**Homo sapiens VEPH1 Ventricular zone-expressed PH domain-containing protein homolog 1 [Q14D04]**

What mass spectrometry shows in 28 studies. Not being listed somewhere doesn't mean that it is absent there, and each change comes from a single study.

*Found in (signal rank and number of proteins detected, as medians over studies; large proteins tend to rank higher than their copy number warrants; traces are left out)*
ARPE-19 cells | rank 2200 of 8300 (1 study)
mesenchymal stem cells | rank 2800 of 6300 (1 study)
hTERT RPE-1 cells | rank 3500 of 7800 (2 studies, 2200 to 4700)
1BR3-hTERT cells | rank 3700 of 7400 (1 study)
lung microvascular endothelial cells | rank 2900 of 4600 (1 study)
LGG275 astrocytoma cells | rank 3500 of 5300 (1 study)
iPSC-derived retinal pigment epithelium | rank 4200 of 7600 (1 study)
HT-1080 cells | rank 5200 of 8500 (2 studies, 4800 to 5700)
HUVEC | rank 5000 of 7500 (2 studies, 4200 to 5800)
endothelial colony forming cells | rank 5400 of 8300 (1 study)
lung endothelial cells | rank 5900 of 8500 (1 study)

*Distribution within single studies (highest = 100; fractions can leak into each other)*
T47D cells 100, MDA-MB-157 cells 23, CAL-51 cells 19, HCC1419 cells 17, down to SUM149PT cells 13
RPE1 cells 100, HCT116 cells 4, U2OS cells 4, HEK293T cells 2

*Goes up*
embryoid body differentiation vs undifferentiated stem cells, in embryoid bodies differentiated from human HS980 embryonic stem cells vs human HS980 embryonic stem cells: 1.7-fold (n=3)
wild-type FLI1 overexpression vs empty vector, in human MEG-01 megakaryoblastic cells: 1.7-fold (n=4)
day 3 vs day 0 of neuronal induction, 2D culture, in human ReNcell neural stem cells differentiated into neurons: 4.5-fold (n=2)
day 8 vs day 0 of neuronal induction, 2D culture, in human ReNcell neural stem cells differentiated into neurons: 7.9-fold (n=2)
day 18 vs day 0 of neuronal induction, 2D culture, in human ReNcell neural stem cells differentiated into neurons: 4.1-fold (n=2)
day 3 vs day 0 of neuronal induction, 3D culture, in human ReNcell neural stem cells differentiated into neurons: 6.7-fold (n=2); this study has 2 more such comparisons
10 µM TCBPA vs DMSO (8 days), in in vitro differentiated human SGBS adipocytes: 1.8-fold (n=4)

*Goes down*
1% O2 vs 20% O2 for 7 days, in primary human coronary artery endothelial cells cultured for 7 days: quantified only in 20% O2 (n=5)
iPSC 201B7 vs parental dermal fibroblasts, in human induced pluripotent stem cells 201B7 vs human dermal fibroblasts HDF1388 in culture: quantified only in Fibroblasts (n=3)
squamous cell carcinoma vs adenocarcinoma, in early-stage non-small cell lung cancer tumours: 1.4-fold (n=32)
12 h after enzymatic dissociation vs undissociated monolayer, in human induced pluripotent stem cell-derived retinal pigment epithelium monolayers: 1.3-fold (n=3)
48 h after enzymatic dissociation vs undissociated monolayer, in human induced pluripotent stem cell-derived retinal pigment epithelium monolayers: 1.4-fold (n=3)

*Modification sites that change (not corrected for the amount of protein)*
S353 phosphorylation (Q14D04): 10% serum (10 min) vs untreated, in human cardiac myocytes (HCM) in culture: 3.2-fold higher (n=4)
S355 phosphorylation (Q14D04): DYRK1A(WT)-SFB overexpression vs parental, in human RPE-1 retinal pigment epithelial cells: 1.4-fold higher (n=4)
S380 phosphorylation (Q14D04): 2 µM rosiglitazone vs solvent control, in differentiated human SGBS adipocytes at day 12: 2.2-fold lower (n=4)
S420 phosphorylation (Q14D04): DYRK1B-SFB overexpression (doxycycline, 36 h) vs DYRK1B control line, in human RPE1 epithelial cells: 1.4-fold higher (n=2)
S425 phosphorylation (Q14D04): VEGFA (5 min) vs untreated, in human coronary artery endothelial cells in culture: 2-fold higher (n=4)
S462 phosphorylation (Q14D04): DYRK1B-SFB overexpression (doxycycline, 36 h) vs DYRK1B control line, in human RPE1 epithelial cells: 3.2-fold lower (n=2)
S509 phosphorylation (Q14D04): 10% serum (10 min) vs untreated, in human cardiac myocytes (HCM) in culture: 2.1-fold lower (n=4)
T422 phosphorylation (Q14D04): 10% serum (10 min) vs untreated, in human MIA PaCa-2 cells: 2.7-fold lower (n=4)
T422 phosphorylation (Q14D04): DYRK1A(WT)-SFB overexpression vs parental, in human RPE-1 retinal pigment epithelial cells: 1.5-fold lower (n=4)
T422 phosphorylation (Q14D04): kinase-dead DYRK1A(K188R)-SFB vs wild-type DYRK1A-SFB overexpression, in human RPE-1 retinal pigment epithelial cells: 1.7-fold higher (n=4)